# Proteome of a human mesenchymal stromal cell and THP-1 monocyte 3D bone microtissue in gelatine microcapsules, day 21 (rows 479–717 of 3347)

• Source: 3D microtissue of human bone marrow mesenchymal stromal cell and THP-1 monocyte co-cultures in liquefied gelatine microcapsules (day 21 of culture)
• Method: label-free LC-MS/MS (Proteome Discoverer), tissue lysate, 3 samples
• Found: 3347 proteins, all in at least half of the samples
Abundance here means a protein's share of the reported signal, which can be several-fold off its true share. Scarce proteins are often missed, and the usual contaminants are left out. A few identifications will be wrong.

Gene name	Accession	Description	Amount (%)	Found in
CAND1	Q86VP6	Cullin-associated NEDD8-dissociated protein 1	0.015	3/3
SSR4	P51571	Translocon-associated protein subunit delta	0.015	3/3
MMP14	P50281	Matrix metalloproteinase-14	0.015	3/3
PSMA3	P25788	Proteasome subunit alpha type-3	0.015	3/3
DDX17	Q92841	Probable ATP-dependent RNA helicase DDX17	0.014	3/3
TFRC	P02786	Transferrin receptor protein 1	0.014	3/3
SPOCK1	Q08629	Testican-1	0.014	3/3
RPL15	P61313	Large ribosomal subunit protein eL15	0.014	3/3
AZU1	P20160	Azurocidin	0.014	3/3
APP	P05067	Amyloid-beta precursor protein	0.014	3/3
PTBP1	P26599	Polypyrimidine tract-binding protein 1	0.014	3/3
PGM2	Q96G03	Phosphopentomutase	0.014	3/3
COLGALT1	Q8NBJ5	Procollagen galactosyltransferase 1	0.014	3/3
YWHAZ	P63104	14-3-3 protein zeta/delta	0.014	3/3
RNPEP	Q9H4A4	Aminopeptidase B	0.014	3/3
ATP6V0C	P27449	V-type proton ATPase 16 kDa proteolipid subunit c	0.014	3/3
SEL1L	Q9UBV2	Protein sel-1 homolog 1	0.014	3/3
RPL14	P50914	Large ribosomal subunit protein eL14	0.014	3/3
CLIC4	Q9Y696	Chloride intracellular channel protein 4	0.014	3/3
ASS1	P00966	Argininosuccinate synthase	0.014	3/3
AP2A1	O95782	AP-2 complex subunit alpha-1	0.014	3/3
CTTN	Q14247	Src substrate cortactin	0.014	3/3
PSAP	P07602	Prosaposin	0.014	3/3
MYDGF	Q969H8	Myeloid-derived growth factor	0.014	3/3
SPON1	Q9HCB6	Spondin-1	0.014	3/3
EIF3A	Q14152	Eukaryotic translation initiation factor 3 subunit A	0.014	3/3
MTHFD1	P11586	C-1-tetrahydrofolate synthase, cytoplasmic	0.014	3/3
SERPINE1	P05121	Plasminogen activator inhibitor 1	0.014	3/3
ARCN1	P48444	Coatomer subunit delta	0.013	3/3
TXNDC5	Q8NBS9	Thioredoxin domain-containing protein 5	0.013	3/3
SYNCRIP	O60506	Heterogeneous nuclear ribonucleoprotein Q	0.013	3/3
PSMD6	Q15008	26S proteasome non-ATPase regulatory subunit 6	0.013	3/3
HSD17B12	Q53GQ0	Very-long-chain 3-oxoacyl-CoA reductase	0.013	3/3
ARPC4	P59998	Actin-related protein 2/3 complex subunit 4	0.013	3/3
SEPTIN11	Q9NVA2	Septin-11	0.013	3/3
H1-10	Q92522	Histone H1.10	0.013	3/3
DDX6	P26196	Probable ATP-dependent RNA helicase DDX6	0.013	3/3
IARS1	P41252	Isoleucine--tRNA ligase, cytoplasmic	0.013	3/3
VPS35	Q96QK1	Vacuolar protein sorting-associated protein 35	0.013	3/3
IFITM3	Q01628	Interferon-induced transmembrane protein 3	0.013	3/3
RAB11B	Q15907	Ras-related protein Rab-11B	0.013	3/3
HSPH1	Q92598	Heat shock protein 105 kDa	0.013	3/3
LAP3	P28838	Cytosol aminopeptidase	0.013	3/3
BABAM2	Q9NXR7	BRISC and BRCA1-A complex member 2	0.013	3/3
PRCP	P42785	Lysosomal Pro-X carboxypeptidase	0.013	3/3
CDH11	P55287	Cadherin-11	0.012	3/3
ANXA11	P50995	Annexin A11	0.012	3/3
COPB1	P53618	Coatomer subunit beta	0.012	3/3
ERO1A	Q96HE7	ERO1-like protein alpha	0.012	3/3
OGDH	Q02218	2-oxoglutarate dehydrogenase complex component E1	0.012	3/3
PKN1	Q16512	Serine/threonine-protein kinase N1	0.012	3/3
MAP2K1	Q02750	Dual specificity mitogen-activated protein kinase kinase 1	0.012	3/3
NPC1	O15118	NPC intracellular cholesterol transporter 1	0.012	3/3
CPNE1	Q99829	Copine-1	0.012	3/3
YARS1	P54577	Tyrosine--tRNA ligase, cytoplasmic	0.012	3/3
ALDH9A1	P49189	4-trimethylaminobutyraldehyde dehydrogenase	0.012	3/3
ATL3	Q6DD88	Atlastin-3	0.012	3/3
LRPPRC	P42704	Leucine-rich PPR motif-containing protein, mitochondrial	0.012	3/3
ABI3BP	Q7Z7G0	Target of Nesh-SH3	0.012	3/3
COPB2	P35606	Coatomer subunit beta'	0.012	3/3
ARSB	P15848	Arylsulfatase B	0.012	3/3
PSMC1	P62191	26S proteasome regulatory subunit 4	0.012	3/3
SLC25A1	P53007	Tricarboxylate transport protein, mitochondrial	0.012	3/3
MAP4K4	O95819	Mitogen-activated protein kinase kinase kinase kinase 4	0.012	3/3
S100A11	P31949	Protein S100-A11	0.012	3/3
DBNL	Q9UJU6	Drebrin-like protein	0.012	3/3
HNRNPR	O43390	Heterogeneous nuclear ribonucleoprotein R	0.012	3/3
DPYSL3	Q14195	Dihydropyrimidinase-related protein 3	0.012	3/3
CTPS1	P17812	CTP synthase 1	0.012	3/3
RARS1	P54136	Arginine--tRNA ligase, cytoplasmic	0.012	3/3
RPS6	P62753	Small ribosomal subunit protein eS6	0.012	3/3
ARL8B	Q9NVJ2	ADP-ribosylation factor-like protein 8B	0.012	3/3
TPP2	P29144	Tripeptidyl-peptidase 2	0.012	3/3
PTTG1IP	P53801	Pituitary tumor-transforming gene 1 protein-interacting protein	0.012	3/3
CNPY3	Q9BT09	Protein canopy homolog 3	0.012	3/3
IPO7	O95373	Importin-7	0.012	3/3
GBE1	Q04446	1,4-alpha-glucan-branching enzyme	0.012	3/3
ARF4	P18085	ADP-ribosylation factor 4	0.012	3/3
HLA-B	P01889	HLA class I histocompatibility antigen, B alpha chain	0.012	3/3
ALOX5AP	P20292	Arachidonate 5-lipoxygenase-activating protein	0.012	3/3
IARS2	Q9NSE4	Isoleucine--tRNA ligase, mitochondrial	0.011	3/3
CD82	P27701	CD82 antigen	0.011	3/3
CPT1A	P50416	Carnitine O-palmitoyltransferase 1, liver isoform	0.011	3/3
YWHAE	P62258	14-3-3 protein epsilon	0.011	3/3
ARHGDIA	P52565	Rho GDP-dissociation inhibitor 1	0.011	3/3
PSMD3	O43242	26S proteasome non-ATPase regulatory subunit 3	0.011	3/3
ILK	Q13418	Scaffold protein ILK	0.011	3/3
SRSF1	Q07955	Serine/arginine-rich splicing factor 1	0.011	3/3
PEPD	P12955	Xaa-Pro dipeptidase	0.011	3/3
RPL17	P18621	Large ribosomal subunit protein uL22	0.011	3/3
ALDH2	P05091	Aldehyde dehydrogenase, mitochondrial	0.011	3/3
FABP4	P15090	Fatty acid-binding protein, adipocyte	0.011	2/3
KPNB1	Q14974	Importin subunit beta-1	0.011	3/3
COPG1	Q9Y678	Coatomer subunit gamma-1	0.011	3/3
PCBP1	Q15365	Poly(rC)-binding protein 1	0.011	3/3
H6PD	O95479	GDH/6PGL endoplasmic bifunctional protein	0.011	3/3
EIF4G1	Q04637	Eukaryotic translation initiation factor 4 gamma 1	0.011	3/3
TAGLN2	P37802	Transgelin-2	0.011	3/3
M6PR	P20645	Cation-dependent mannose-6-phosphate receptor	0.011	3/3
APEH	P13798	Acylamino-acid-releasing enzyme	0.011	3/3
HNRNPD	Q14103	Heterogeneous nuclear ribonucleoprotein D0	0.011	3/3
RPL8	P62917	Large ribosomal subunit protein uL2	0.011	3/3
CAPN1	P07384	Calpain-1 catalytic subunit	0.011	3/3
NID1	P14543	Nidogen-1	0.011	3/3
TMX3	Q96JJ7	Protein disulfide-isomerase TMX3	0.011	3/3
SEC11A	P67812	Signal peptidase complex catalytic subunit SEC11A	0.011	3/3
ENSEMBL:ENSBTAP00000038329	ENSEMBL:ENSBTAP00000038329	(Bos taurus) 9 kDa protein	0.011	2/3
MESD	Q14696	LRP chaperone MESD	0.011	3/3
ATP5F1C	P36542	ATP synthase F(1) complex subunit gamma, mitochondrial	0.011	3/3
DNAJC5	Q9H3Z4	DnaJ homolog subfamily C member 5	0.011	3/3
EMC1	Q8N766	ER membrane protein complex subunit 1	0.01	3/3
SRPX2	O60687	Sushi repeat-containing protein SRPX2	0.01	3/3
PLIN3	O60664	Perilipin-3	0.01	3/3
FHL1	Q13642	Four and a half LIM domains protein 1	0.01	3/3
KCTD12	Q96CX2	BTB/POZ domain-containing protein KCTD12	0.01	3/3
CPNE3	O75131	Copine-3	0.01	3/3
ME1	P48163	NADP-dependent malic enzyme	0.01	3/3
CTSK	P43235	Cathepsin K	0.01	3/3
ITGA11	Q9UKX5	Integrin alpha-11	0.01	3/3
EIF5B	O60841	Eukaryotic translation initiation factor 5B	0.01	3/3
DDX1	Q92499	ATP-dependent RNA helicase DDX1	0.01	3/3
ATP6V0A1	Q93050	V-type proton ATPase 116 kDa subunit a 1	0.01	3/3
COL14A1	Q05707	Collagen alpha-1(XIV) chain	0.01	3/3
SFRP1	Q8N474	Secreted frizzled-related protein 1	0.01	3/3
SEC62	Q99442	Translocation protein SEC62	0.01	3/3
MCAM	P43121	Cell surface glycoprotein MUC18	0.01	3/3
SDHA	P31040	Succinate dehydrogenase [ubiquinone] flavoprotein subunit, mitochondrial	0.01	3/3
ALDH1L2	Q3SY69	Mitochondrial 10-formyltetrahydrofolate dehydrogenase	0.01	3/3
FKBP10	Q96AY3	Peptidyl-prolyl cis-trans isomerase FKBP10	0.01	3/3
CS	O75390	Citrate synthase, mitochondrial	0.01	3/3
EIF2S1	P05198	Eukaryotic translation initiation factor 2 subunit 1	0.01	3/3
SHMT2	P34897	Serine hydroxymethyltransferase, mitochondrial	0.0099	3/3
ERGIC1	Q969X5	Endoplasmic reticulum-Golgi intermediate compartment protein 1	0.0099	3/3
HP1BP3	Q5SSJ5	Heterochromatin protein 1-binding protein 3	0.0099	3/3
CAVIN1	Q6NZI2	Caveolae-associated protein 1	0.0099	3/3
LRPAP1	P30533	Alpha-2-macroglobulin receptor-associated protein	0.0098	3/3
DECR1	Q16698	2,4-dienoyl-CoA reductase [(3E)-enoyl-CoA-producing], mitochondrial	0.0098	3/3
FLOT2	Q14254	Flotillin-2	0.0098	3/3
GSTO1	P78417	Glutathione S-transferase omega-1	0.0098	3/3
AP2M1	Q96CW1	AP-2 complex subunit mu	0.0097	3/3
ERMP1	Q7Z2K6	Endoplasmic reticulum metallopeptidase 1	0.0097	3/3
RPS20	P60866	Small ribosomal subunit protein uS10	0.0097	3/3
TCIRG1	Q13488	V-type proton ATPase 116 kDa subunit a 3	0.0096	3/3
HMGB3	O15347	High mobility group protein B3	0.0096	3/3
SEC31A	O94979	Protein transport protein Sec31A	0.0096	3/3
SNRNP70	P08621	U1 small nuclear ribonucleoprotein 70 kDa	0.0096	3/3
ACO1	P21399	Cytoplasmic aconitate hydratase	0.0095	3/3
SCCPDH	Q8NBX0	Saccharopine dehydrogenase-like oxidoreductase	0.0095	3/3
RPL24	P83731	Large ribosomal subunit protein eL24	0.0095	3/3
FERMT3	Q86UX7	Fermitin family homolog 3	0.0095	2/3
PNP	P00491	Purine nucleoside phosphorylase	0.0093	3/3
HADH	Q16836	Hydroxyacyl-coenzyme A dehydrogenase, mitochondrial	0.0093	3/3
NPC2	P61916	NPC intracellular cholesterol transporter 2	0.0093	3/3
P4HA2	O15460	Prolyl 4-hydroxylase subunit alpha-2	0.0093	3/3
ERAP1	Q9NZ08	Endoplasmic reticulum aminopeptidase 1	0.0093	3/3
NCAM2	O15394	Neural cell adhesion molecule 2	0.0093	3/3
SEPTIN9	Q9UHD8	Septin-9	0.0092	3/3
CNP	P09543	2',3'-cyclic-nucleotide 3'-phosphodiesterase	0.0092	3/3
VPS26A	O75436	Vacuolar protein sorting-associated protein 26A	0.0092	3/3
RPL11	P62913	Large ribosomal subunit protein uL5	0.0092	3/3
SSBP1	Q04837	Single-stranded DNA-binding protein, mitochondrial	0.0092	3/3
HNRNPH1	P31943	Heterogeneous nuclear ribonucleoprotein H	0.0091	3/3
TXN	P10599	Thioredoxin	0.0091	3/3
PSMB8	P28062	Proteasome subunit beta type-8	0.0091	3/3
PLD3	Q8IV08	5'-3' exonuclease PLD3	0.0091	3/3
CDC42	P60953	Cell division control protein 42 homolog	0.0091	3/3
EIF3L	Q9Y262	Eukaryotic translation initiation factor 3 subunit L	0.009	3/3
TIMP2	P16035	Metalloproteinase inhibitor 2	0.009	3/3
GALNT1	Q10472	Polypeptide N-acetylgalactosaminyltransferase 1	0.009	3/3
HMGN2	P05204	Non-histone chromosomal protein HMG-17	0.009	3/3
SYK	P43405	Tyrosine-protein kinase SYK	0.009	3/3
COMT	P21964	Catechol O-methyltransferase	0.0089	3/3
ATP5MG	O75964	ATP synthase F(0) complex subunit g, mitochondrial	0.0089	3/3
KTN1	Q86UP2	Kinectin	0.0088	3/3
PSMD7	P51665	26S proteasome non-ATPase regulatory subunit 7	0.0088	3/3
PSMA1	P25786	Proteasome subunit alpha type-1	0.0088	3/3
PHGDH	O43175	D-3-phosphoglycerate dehydrogenase	0.0088	3/3
LSS	P48449	Lanosterol synthase	0.0088	3/3
EIF4B	P23588	Eukaryotic translation initiation factor 4B	0.0087	3/3
DDB1	Q16531	DNA damage-binding protein 1	0.0087	3/3
CORO1B	Q9BR76	Coronin-1B	0.0086	3/3
TMX1	Q9H3N1	Thioredoxin-related transmembrane protein 1	0.0086	3/3
MICAL1	Q8TDZ2	[F-actin]-monooxygenase MICAL1	0.0086	3/3
RPSA	P08865	Small ribosomal subunit protein uS2	0.0086	3/3
TNFRSF11B	O00300	Tumor necrosis factor receptor superfamily member 11B	0.0085	3/3
NONO	Q15233	Non-POU domain-containing octamer-binding protein	0.0085	3/3
EIF2S3	P41091	Eukaryotic translation initiation factor 2 subunit 3	0.0085	3/3
SMU1	Q2TAY7	WD40 repeat-containing protein SMU1	0.0085	3/3
SLC1A5	Q15758	Neutral amino acid transporter B(0)	0.0085	3/3
STT3B	Q8TCJ2	Dolichyl-diphosphooligosaccharide--protein glycosyltransferase subunit STT3B	0.0085	3/3
FKBP4	Q02790	Peptidyl-prolyl cis-trans isomerase FKBP4	0.0085	3/3
PRDX3	P30048	Thioredoxin-dependent peroxide reductase, mitochondrial	0.0085	3/3
LMNB2	Q03252	Lamin-B2	0.0084	3/3
GSPT1	P15170	Eukaryotic peptide chain release factor GTP-binding subunit ERF3A	0.0084	3/3
GPC1	P35052	Glypican-1	0.0084	3/3
SPCS3	P61009	Signal peptidase complex subunit 3	0.0084	3/3
ATP6V1C1	P21283	V-type proton ATPase subunit C 1	0.0083	3/3
RPL23	P62829	Large ribosomal subunit protein uL14	0.0083	3/3
ITGA3	P26006	Integrin alpha-3	0.0083	3/3
ABCC1	P33527	Multidrug resistance-associated protein 1	0.0083	3/3
IGLL5	B9A064	Immunoglobulin lambda-like polypeptide 5	0.0083	3/3
TUBB4B	P68371	Tubulin beta-4B chain	0.0083	3/3
HARS1	P12081	Histidine--tRNA ligase, cytoplasmic	0.0083	3/3
MOGS	Q13724	Mannosyl-oligosaccharide glucosidase	0.0083	3/3
ARF1	P84077	ADP-ribosylation factor 1	0.0082	3/3
CAPZA2	P47755	F-actin-capping protein subunit alpha-2	0.0082	3/3
TIMP1	P01033	Metalloproteinase inhibitor 1	0.0082	3/3
DHCR24	Q15392	Delta(24)-sterol reductase	0.0082	3/3
TOR1AIP1	Q5JTV8	Torsin-1A-interacting protein 1	0.0082	3/3
DKC1	O60832	H/ACA ribonucleoprotein complex subunit DKC1	0.0082	3/3
NCLN	Q969V3	BOS complex subunit NCLN	0.0082	3/3
FDPS	P14324	Farnesyl pyrophosphate synthase	0.0081	3/3
LARS1	Q9P2J5	Leucine--tRNA ligase, cytoplasmic	0.0081	3/3
ME2	P23368	NAD-dependent malic enzyme, mitochondrial	0.0081	3/3
LTBP2	Q14767	Latent-transforming growth factor beta-binding protein 2	0.008	3/3
NAA15	Q9BXJ9	N-alpha-acetyltransferase 15, NatA auxiliary subunit	0.008	3/3
MYH7	P12883	Myosin-7	0.008	3/3
AIFM1	O95831	Apoptosis-inducing factor 1, mitochondrial	0.008	3/3
TM9SF2	Q99805	Transmembrane 9 superfamily member 2	0.008	3/3
RAB2A	P61019	Ras-related protein Rab-2A	0.008	3/3
MYADM	Q96S97	Myeloid-associated differentiation marker	0.008	3/3
RSL1D1	O76021	Ribosomal L1 domain-containing protein 1	0.008	3/3
SFXN3	Q9BWM7	Sideroflexin-3	0.008	3/3
H2AZ1	P0C0S5	Histone H2A.Z	0.008	3/3
ENSEMBL:ENSBTAP00000032840	ENSEMBL:ENSBTAP00000032840	(Bos taurus) similar to apolipoprotein B, partial	0.0079	3/3
KIF2A	O00139	Kinesin-like protein KIF2A	0.0079	3/3
CEMIP	Q8WUJ3	Cell migration-inducing and hyaluronan-binding protein	0.0079	3/3
PRKCSH	P14314	Glucosidase 2 subunit beta	0.0079	3/3
HNRNPUL2	Q1KMD3	Heterogeneous nuclear ribonucleoprotein U-like protein 2	0.0079	3/3
USP14	P54578	Ubiquitin carboxyl-terminal hydrolase 14	0.0079	3/3
PSMB3	P49720	Proteasome subunit beta type-3	0.0078	3/3
PSMC2	P35998	26S proteasome regulatory subunit 7	0.0078	3/3
PREP	P48147	Prolyl endopeptidase	0.0078	3/3
GALNT2	Q10471	Polypeptide N-acetylgalactosaminyltransferase 2	0.0078	3/3
FKBP9	O95302	Peptidyl-prolyl cis-trans isomerase FKBP9	0.0078	3/3
EIF3B	P55884	Eukaryotic translation initiation factor 3 subunit B	0.0078	3/3
CTNNA1	P35221	Catenin alpha-1	0.0078	3/3
LNPEP	Q9UIQ6	Leucyl-cystinyl aminopeptidase	0.0078	3/3
MYO1C	O00159	Unconventional myosin-Ic	0.0078	3/3